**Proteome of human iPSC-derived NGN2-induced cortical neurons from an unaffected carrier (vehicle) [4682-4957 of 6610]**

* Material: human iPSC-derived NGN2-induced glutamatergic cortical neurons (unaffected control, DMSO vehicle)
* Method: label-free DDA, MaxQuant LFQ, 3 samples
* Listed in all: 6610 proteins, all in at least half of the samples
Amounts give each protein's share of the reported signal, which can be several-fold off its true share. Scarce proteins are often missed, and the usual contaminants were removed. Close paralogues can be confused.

symbol	protein_id	name	share (ppm)	detected_in
DISP2	A7MBM2	Protein dispatched homolog 2	12	3/3
PTDSS2	Q9BVG9	Phosphatidylserine synthase 2	12	3/3
BCKDK	O14874	Branched-chain alpha-ketoacid dehydrogenase kinase	12	3/3
NNMT	P40261	Nicotinamide N-methyltransferase	12	3/3
PCSK1	P29120	Neuroendocrine convertase 1	12	3/3
GABRG2	P18507	Gamma-aminobutyric acid receptor subunit gamma-2	12	3/3
CLSTN3	Q9BQT9	Calsyntenin-3	12	3/3
COL4A2	P08572	Collagen alpha-2(IV) chain	12	3/3
APC2	O95996	Adenomatous polyposis coli protein 2	12	3/3
DENND1A	Q8TEH3	DENN domain-containing protein 1A	12	3/3
IGFBP5	P24593	Insulin-like growth factor-binding protein 5	12	3/3
CXCR4	P61073	C-X-C chemokine receptor type 4	12	3/3
PCGF2	P35227	Polycomb group RING finger protein 2	12	3/3
TRIP4	Q15650	Activating signal cointegrator 1	12	3/3
EGLN1	Q9GZT9	Egl nine homolog 1	12	3/3
AKTIP	Q9H8T0	AKT-interacting protein	12	3/3
DCC	P43146	Netrin receptor DCC	12	3/3
UNC45A	Q9H3U1	Protein unc-45 homolog A	12	3/3
COMMD8	Q9NX08	COMM domain-containing protein 8	12	3/3
MT1F/MT1L/MT1B	P04733	Metallothionein-1F	12	3/3
AKAP17A	Q02040	A-kinase anchor protein 17A	12	3/3
SAMD1	Q6SPF0	Sterile alpha motif domain-containing protein 1	12	3/3
ZEB1	P37275	Zinc finger E-box-binding homeobox 1	12	2/3
MOCS3	O95396	Adenylyltransferase and sulfurtransferase MOCS3	12	3/3
N4BP1	O75113	NEDD4-binding protein 1	12	3/3
MPP1	Q00013	55 kDa erythrocyte membrane protein	12	3/3
MRS2	Q9HD23	Magnesium transporter MRS2 homolog, mitochondrial	12	3/3
CDH7	Q9ULB5	Cadherin-7	12	3/3
TLE3	Q04726	Transducin-like enhancer protein 3	12	3/3
POLR1A	O95602	DNA-directed RNA polymerase I subunit RPA1	12	3/3
MANBA	O00462	Beta-mannosidase	12	3/3
RFT1	Q96AA3	Man(5)GlcNAc(2)-PP-dolichol translocation protein RFT1	12	3/3
DOCK4	Q8N1I0	Dedicator of cytokinesis protein 4	12	3/3
SLC12A9	Q9BXP2	Solute carrier family 12 member 9	12	3/3
RNF2	Q99496	E3 ubiquitin-protein ligase RING2	12	3/3
RBBP5	Q15291	Retinoblastoma-binding protein 5	12	3/3
RPRM	Q9NS64	Protein reprimo	12	3/3
PALS2	Q9NZW5	Protein PALS2	12	3/3
MRFAP1	Q9Y605	MORF4 family-associated protein 1	12	3/3
MROH1	Q8NDA8	Maestro heat-like repeat-containing protein family member 1	12	3/3
CSDC2	Q9Y534	Cold shock domain-containing protein C2	12	3/3
GAB2	Q9UQC2	GRB2-associated-binding protein 2	12	3/3
BCL7A	Q4VC05	B-cell CLL/lymphoma 7 protein family member A	12	3/3
FBXL18	Q96ME1	F-box/LRR-repeat protein 18	12	3/3
EML2	O95834	Echinoderm microtubule-associated protein-like 2	12	3/3
RALBP1	Q15311	RalA-binding protein 1	12	3/3
OSBPL10	Q9BXB5	Oxysterol-binding protein-related protein 10	12	3/3
WDR54	Q9H977	WD repeat-containing protein 54	12	3/3
UGCG	Q16739	Ceramide glucosyltransferase	12	3/3
MLST8	Q9BVC4	Target of rapamycin complex subunit LST8	12	3/3
NKAP	Q8N5F7	NF-kappa-B-activating protein	12	3/3
PGPEP1	Q9NXJ5	Pyroglutamyl-peptidase 1	12	3/3
EPHA4	P54764	Ephrin type-A receptor 4	12	3/3
LIG1	P18858	DNA ligase 1	12	3/3
SERGEF	Q9UGK8	Secretion-regulating guanine nucleotide exchange factor	12	3/3
ACBD5	Q5T8D3	Acyl-CoA-binding domain-containing protein 5	12	3/3
DAGLB	Q8NCG7	Diacylglycerol lipase-beta	12	3/3
FAM117B	Q6P1L5	Protein FAM117B	12	3/3
RABGAP1L	Q5R372	Rab GTPase-activating protein 1-like	12	3/3
DOP1A	Q5JWR5	Protein DOP1A	12	3/3
ELAPOR1	Q6UXG2	Endosome/lysosome-associated apoptosis and autophagy regulator 1	12	3/3
CYFIP1	Q7L576	Cytoplasmic FMR1-interacting protein 1	12	3/3
FASTKD1	Q53R41	FAST kinase domain-containing protein 1, mitochondrial	12	3/3
TNFAIP1	Q13829	BTB/POZ domain-containing adapter for CUL3-mediated RhoA degradation protein 2	12	3/3
DMAC2L	Q99766	ATP synthase subunit s, mitochondrial	12	3/3
ARL6IP4	Q66PJ3	ADP-ribosylation factor-like protein 6-interacting protein 4	12	3/3
UNC119	Q13432	Protein unc-119 homolog A	12	3/3
MAP2K7	O14733	Dual specificity mitogen-activated protein kinase kinase 7	12	3/3
CMBL	Q96DG6	Carboxymethylenebutenolidase homolog	12	3/3
TSC1	Q92574	Hamartin	12	3/3
LAPTM4B	Q86VI4	Lysosomal-associated transmembrane protein 4B	12	2/3
PIK3CA	P42336	Phosphatidylinositol 4,5-bisphosphate 3-kinase catalytic subunit alpha isoform	12	3/3
TXNRD2	Q9NNW7	Thioredoxin reductase 2, mitochondrial	12	3/3
DOP1B	Q9Y3R5	Protein DOP1B	12	3/3
STIM1	Q13586	Stromal interaction molecule 1	12	3/3
SCUBE1	Q8IWY4	Signal peptide, CUB and EGF-like domain-containing protein 1	12	3/3
PHF21A	Q96BD5	PHD finger protein 21A	12	3/3
ENPP4	Q9Y6X5	Bis(5'-adenosyl)-triphosphatase ENPP4	12	3/3
HSD17B2	P37059	17-beta-hydroxysteroid dehydrogenase type 2	12	3/3
PRSS23	O95084	Serine protease 23	12	3/3
RUSC1	Q9BVN2	AP-4 complex accessory subunit RUSC1	12	2/3
AMN1	Q8IY45	Protein AMN1 homolog	12	3/3
TELO2	Q9Y4R8	Telomere length regulation protein TEL2 homolog	12	3/3
CHKA	P35790	Choline kinase alpha	12	3/3
POFUT2	Q9Y2G5	GDP-fucose protein O-fucosyltransferase 2	12	3/3
CUL7	Q14999	Cullin-7	12	3/3
PTN	P21246	Pleiotrophin	12	3/3
KIF1B	O60333	Kinesin-like protein KIF1B	12	3/3
TPRG1L	Q5T0D9	Tumor protein p63-regulated gene 1-like protein	12	3/3
PAK1IP1	Q9NWT1	p21-activated protein kinase-interacting protein 1	12	3/3
SENP3	Q9H4L4	Sentrin-specific protease 3	12	3/3
TRMT1	Q9NXH9	tRNA (guanine(26)-N(2))-dimethyltransferase	12	3/3
TMEM120A	Q9BXJ8	Transmembrane protein 120A	12	3/3
CDC37L1	Q7L3B6	Hsp90 co-chaperone Cdc37-like 1	12	3/3
FAM210A	Q96ND0	Protein FAM210A	12	3/3
DCP2	Q8IU60	m7GpppN-mRNA hydrolase	12	3/3
ANAPC4	Q9UJX5	Anaphase-promoting complex subunit 4	12	3/3
TMLHE	Q9NVH6	Trimethyllysine dioxygenase, mitochondrial	12	3/3
KIAA1191	Q96A73	Putative monooxygenase p33MONOX	12	3/3
GPC3	P51654	Glypican-3	12	3/3
GATB	O75879	Glutamyl-tRNA(Gln) amidotransferase subunit B, mitochondrial	12	3/3
NACC1	Q96RE7	Nucleus accumbens-associated protein 1	12	3/3
PLPP6	Q8IY26	Polyisoprenoid diphosphate/phosphate phosphohydrolase PLPP6	12	3/3
PPWD1	Q96BP3	Peptidylprolyl isomerase domain and WD repeat-containing protein 1	12	3/3
NOCT	Q9UK39	Nocturnin	12	3/3
SMPD4	Q9NXE4	Sphingomyelin phosphodiesterase 4	12	3/3
CELF2	O95319	CUGBP Elav-like family member 2	12	3/3
MPHOSPH8	Q99549	M-phase phosphoprotein 8	12	3/3
KBTBD6/KBTBD7	Q86V97	Kelch repeat and BTB domain-containing protein 6	12	3/3
RSRC2	Q7L4I2	Arginine/serine-rich coiled-coil protein 2	12	3/3
NAA20	P61599	N-alpha-acetyltransferase 20	12	3/3
CUEDC2	Q9H467	CUE domain-containing protein 2	12	3/3
NUDT1	P36639	Oxidized purine nucleoside triphosphate hydrolase	12	3/3
PBLD	P30039	Phenazine biosynthesis-like domain-containing protein	12	3/3
DLG1	Q12959	Disks large homolog 1	12	3/3
SCN7A	Q01118	Sodium channel protein type 7 subunit alpha	12	3/3
MTHFR	P42898	Methylenetetrahydrofolate reductase (NADPH)	12	3/3
ACTR3B	Q9P1U1	Actin-related protein 3B	12	3/3
LCOR	Q96JN0	Ligand-dependent corepressor	12	3/3
PIAS1	O75925	E3 SUMO-protein ligase PIAS1	12	3/3
CCDC86	Q9H6F5	Coiled-coil domain-containing protein 86	12	3/3
RGMB	Q6NW40	Repulsive guidance molecule B	12	3/3
RB1CC1	Q8TDY2	RB1-inducible coiled-coil protein 1	11	3/3
DUS2	Q9NX74	tRNA-dihydrouridine(20) synthase [NAD(P)+]-like	11	3/3
UCKL1	Q9NWZ5	Uridine-cytidine kinase-like 1	11	3/3
NCOA2	Q15596	Nuclear receptor coactivator 2	11	3/3
FAM234A	Q9H0X4	Protein FAM234A	11	3/3
TMA16	Q96EY4	Translation machinery-associated protein 16	11	3/3
SIN3A	Q96ST3	Paired amphipathic helix protein Sin3a	11	3/3
DESI1	Q6ICB0	Desumoylating isopeptidase 1	11	3/3
DDX50	Q9BQ39	ATP-dependent RNA helicase DDX50	11	3/3
RBM5	P52756	RNA-binding protein 5	11	3/3
CMTR2	Q8IYT2	Cap-specific mRNA (nucleoside-2'-O-)-methyltransferase 2	11	3/3
VPS37A	Q8NEZ2	Vacuolar protein sorting-associated protein 37A	11	3/3
OXR1	Q8N573	Oxidation resistance protein 1	11	3/3
ALKBH5	Q6P6C2	RNA demethylase ALKBH5	11	3/3
USP46	P62068	Ubiquitin carboxyl-terminal hydrolase 46	11	3/3
DPP6	P42658	A-type potassium channel modulatory protein DPP6	11	3/3
NUP37	Q8NFH4	Nucleoporin Nup37	11	3/3
PIH1D1	Q9NWS0	PIH1 domain-containing protein 1	11	3/3
WIPI1	Q5MNZ9	WD repeat domain phosphoinositide-interacting protein 1	11	3/3
FAT1	Q14517	Protocadherin Fat 1	11	3/3
MAPKAPK2	P49137	MAP kinase-activated protein kinase 2	11	3/3
HEATR3	Q7Z4Q2	HEAT repeat-containing protein 3	11	3/3
AK6	Q9Y3D8	Adenylate kinase isoenzyme 6	11	3/3
RFTN1	Q14699	Raftlin	11	3/3
EXT2	Q93063	Exostosin-2	11	3/3
MTFP1	Q9UDX5	Mitochondrial fission process protein 1	11	3/3
LRWD1	Q9UFC0	Leucine-rich repeat and WD repeat-containing protein 1	11	3/3
CASP6	P55212	Caspase-6	11	3/3
SLC4A1AP	Q9BWU0	Kanadaptin	11	3/3
TGFBR1	P36897	TGF-beta receptor type-1	11	3/3
MTG1	Q9BT17	Mitochondrial ribosome-associated GTPase 1	11	3/3
MAGEE1	Q9HCI5	Melanoma-associated antigen E1	11	2/3
OLFM2	O95897	Noelin-2	11	3/3
SPPL2B	Q8TCT7	Signal peptide peptidase-like 2B	11	3/3
MCMBP	Q9BTE3	Mini-chromosome maintenance complex-binding protein	11	3/3
WASF2	Q9Y6W5	Actin-binding protein WASF2	11	3/3
STAT5A/STAT5B	P42229	Signal transducer and activator of transcription 5A	11	3/3
KAT7	O95251	Histone acetyltransferase KAT7	11	3/3
BOD1	Q96IK1	Biorientation of chromosomes in cell division protein 1	11	3/3
INTS13	Q9NVM9	Integrator complex subunit 13	11	3/3
CLCN7	P51798	H(+)/Cl(-) exchange transporter 7	11	3/3
CNTN5	O94779	Contactin-5	11	3/3
PCLO	Q9Y6V0	Protein piccolo	11	3/3
QRSL1	Q9H0R6	Glutamyl-tRNA(Gln) amidotransferase subunit A, mitochondrial	11	3/3
BTAF1	O14981	TATA-binding protein-associated factor 172	11	3/3
NKIRAS1	Q9NYS0	NF-kappa-B inhibitor-interacting Ras-like protein 1	11	3/3
FRMD3	A2A2Y4	FERM domain-containing protein 3	11	3/3
PCIF1	Q9H4Z3	mRNA (2'-O-methyladenosine-N(6)-)-methyltransferase	11	3/3
RFC3	P40938	Replication factor C subunit 3	11	3/3
CTCF	P49711	Transcriptional repressor CTCF	11	3/3
ABCC1	P33527	Multidrug resistance-associated protein 1	11	3/3
SERPINB1	P30740	Leukocyte elastase inhibitor	11	3/3
MKLN1	Q9UL63	Muskelin	11	2/3
SDAD1	Q9NVU7	Protein SDA1 homolog	11	3/3
HPCAL4	Q9UM19	Hippocalcin-like protein 4	11	3/3
XPO4	Q9C0E2	Exportin-4	11	3/3
ATP7A	Q04656	Copper-transporting ATPase 1	11	3/3
SDK1	Q7Z5N4	Protein sidekick-1	11	3/3
IL17RD	Q8NFM7	Interleukin-17 receptor D	11	3/3
SCYL3	Q8IZE3	Protein-associating with the carboxyl-terminal domain of ezrin	11	3/3
ITGA6	P23229	Integrin alpha-6	11	3/3
PNKP	Q96T60	Bifunctional polynucleotide phosphatase/kinase	11	3/3
DNAAF10	Q96MX6	Dynein axonemal assembly factor 10	11	3/3
GCC2	Q8IWJ2	GRIP and coiled-coil domain-containing protein 2	11	3/3
ANO8	Q9HCE9	Anoctamin-8	11	3/3
PPP1R9A	Q9ULJ8	Neurabin-1	11	3/3
GALNT13	Q8IUC8	Polypeptide N-acetylgalactosaminyltransferase 13	11	3/3
SLIT2	O94813	Slit homolog 2 protein	11	3/3
FAM91A1	Q658Y4	Protein FAM91A1	11	3/3
CACNG8	Q8WXS5	Voltage-dependent calcium channel gamma-8 subunit	11	3/3
COX18	Q8N8Q8	Cytochrome c oxidase assembly protein COX18, mitochondrial	11	3/3
VWA1	Q6PCB0	von Willebrand factor A domain-containing protein 1	11	3/3
MED22	Q15528	Mediator of RNA polymerase II transcription subunit 22	11	3/3
GEMIN4	P57678	Gem-associated protein 4	11	3/3
HEATR1	Q9H583	HEAT repeat-containing protein 1	11	3/3
POTEE/POTEF	Q6S8J3	POTE ankyrin domain family member E	11	3/3
MSTO1	Q9BUK6	Protein misato homolog 1	11	3/3
NFYC	Q13952	Nuclear transcription factor Y subunit gamma	11	3/3
ICA1	Q05084	Islet cell autoantigen 1	11	3/3
NRN1	Q9NPD7	Neuritin	11	3/3
BHMT	Q93088	Betaine--homocysteine S-methyltransferase 1	11	3/3
COQ7	Q99807	NADPH-dependent 3-demethoxyubiquinone 3-hydroxylase, mitochondrial	11	3/3
FBXO3	Q9UK99	F-box only protein 3	11	3/3
L1TD1	Q5T7N2	LINE-1 type transposase domain-containing protein 1	11	3/3
FUCA2	Q9BTY2	Plasma alpha-L-fucosidase	11	3/3
CGGBP1	Q9UFW8	CGG triplet repeat-binding protein 1	11	3/3
PRKCB	P05771	Protein kinase C beta type	11	3/3
NQO2	P16083	Ribosyldihydronicotinamide dehydrogenase [quinone]	11	3/3
FAM76B	Q5HYJ3	Protein FAM76B	11	3/3
GRB10	Q13322	Growth factor receptor-bound protein 10	11	3/3
SAAL1	Q96ER3	Protein SAAL1	11	3/3
F10	P00742	Coagulation factor X	11	3/3
RASA3	Q14644	Ras GTPase-activating protein 3	11	3/3
CMC1	Q7Z7K0	COX assembly mitochondrial protein homolog	11	3/3
DDX25	Q9UHL0	ATP-dependent RNA helicase DDX25	11	3/3
GTPBP6	O43824	Putative GTP-binding protein 6	11	3/3
DGAT1	O75907	Diacylglycerol O-acyltransferase 1	11	3/3
OTUD6B	Q8N6M0	Deubiquitinase OTUD6B	11	3/3
DYSF	O75923	Dysferlin	11	3/3
SLC30A6	Q6NXT4	Zinc transporter 6	11	3/3
SMC4	Q9NTJ3	Structural maintenance of chromosomes protein 4	11	3/3
NHERF2	Q15599	Na(+)/H(+) exchange regulatory cofactor NHE-RF2	11	3/3
Mgu	P10746	Uroporphyrinogen-III synthase	11	3/3
OSBPL6	Q9BZF3	Oxysterol-binding protein-related protein 6	11	3/3
CRYZ	Q08257	Quinone oxidoreductase	11	3/3
WDCP	Q9H6R7	WD repeat and coiled-coil-containing protein	11	3/3
ADI1	Q9BV57	Acireductone dioxygenase	11	3/3
RASSF2	P50749	Ras association domain-containing protein 2	11	3/3
RILPL1	Q5EBL4	RILP-like protein 1	11	3/3
HIRA	P54198	Protein HIRA	11	3/3
ISCA2	Q86U28	Iron-sulfur cluster assembly 2 homolog, mitochondrial	11	3/3
SAMD14	Q8IZD0	Sterile alpha motif domain-containing protein 14	11	3/3
RPS6KA1	Q15418	Ribosomal protein S6 kinase alpha-1	11	3/3
PNKD	Q8N490	Probable thioesterase PNKD	11	3/3
LLPH	Q9BRT6	Protein LLP homolog	11	3/3
GPX8	Q8TED1	Probable glutathione peroxidase 8	11	3/3
HDDC2	Q7Z4H3	5'-deoxynucleotidase HDDC2	11	3/3
NIP7	Q9Y221	60S ribosome subunit biogenesis protein NIP7 homolog	11	3/3
SMG8	Q8ND04	Nonsense-mediated mRNA decay factor SMG8	11	3/3
THOC5	Q13769	THO complex subunit 5	11	3/3
TEX264	Q9Y6I9	Testis-expressed protein 264	11	3/3
LRRN1	Q6UXK5	Leucine-rich repeat neuronal protein 1	11	3/3
SMPD1	P17405	Sphingomyelin phosphodiesterase	11	3/3
CYP4X1	Q8N118	Cytochrome P450 4X1	11	3/3
FADD	Q13158	FAS-associated death domain protein	11	3/3
SUPT4H1	P63272	Transcription elongation factor SPT4	11	3/3
POLR3B	Q9NW08	DNA-directed RNA polymerase III subunit RPC2	11	2/3
NCAPH	Q15003	Condensin complex subunit 2	11	3/3
SH2D3C	Q8N5H7	SH2 domain-containing protein 3C	11	3/3
SLC25A44	Q96H78	Solute carrier family 25 member 44	11	3/3
KCTD5	Q9NXV2	BTB/POZ domain-containing protein KCTD5	11	3/3
MAZ	P56270	Myc-associated zinc finger protein	11	3/3
PCID2	Q5JVF3	PCI domain-containing protein 2	11	3/3
NSD3	Q9BZ95	Histone-lysine N-methyltransferase NSD3	11	3/3
TMEM127	O75204	Transmembrane protein 127	11	3/3
MICU1	Q9BPX6	Calcium uptake protein 1, mitochondrial	11	3/3
SLC33A1	O00400	Acetyl-coenzyme A transporter 1	11	3/3
C1orf122	Q6ZSJ8	Uncharacterized protein C1orf122	11	3/3
ATP13A2	Q9NQ11	Polyamine-transporting ATPase 13A2	11	3/3
SLC30A1	Q9Y6M5	Proton-coupled zinc antiporter SLC30A1	11	3/3
FAM162B	Q5T6X4	Protein FAM162B	11	3/3
NME4	O00746	Nucleoside diphosphate kinase, mitochondrial	11	3/3
RBPMS	Q93062	RNA-binding protein with multiple splicing	11	2/3
ETFDH	Q16134	Electron transfer flavoprotein-ubiquinone oxidoreductase, mitochondrial	11	3/3
KLHL13	Q9P2N7	Kelch-like protein 13	11	3/3
ARFIP1	P53367	Arfaptin-1	11	3/3
SLC17A5	Q9NRA2	Sialin	11	3/3
TMEM259	Q4ZIN3	Membralin	11	3/3
C1orf198	Q9H425	Uncharacterized protein C1orf198	11	3/3
MANBAL	Q9NQG1	Protein MANBAL	11	3/3
CREBBP	Q92793	CREB-binding protein	11	3/3
ABHD17B	Q5VST6	Alpha/beta hydrolase domain-containing protein 17B	11	3/3
REEP6	Q96HR9	Receptor expression-enhancing protein 6	11	3/3
SNRNP27	Q8WVK2	U4/U6.U5 small nuclear ribonucleoprotein 27 kDa protein	11	3/3